## Danio rerio hapln1a Hyaluronan and proteoglycan link protein 1a

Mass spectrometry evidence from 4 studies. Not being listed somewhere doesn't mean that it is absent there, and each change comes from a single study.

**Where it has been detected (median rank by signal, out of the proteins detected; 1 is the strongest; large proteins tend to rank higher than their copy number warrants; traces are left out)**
- larva; #510 of 1300 (1 study)
- embryo; #730 of 1500 (1 study)
- larval trunk; #1800 of 5700 (1 study)
- ventricle; #2800 of 5000 (1 study)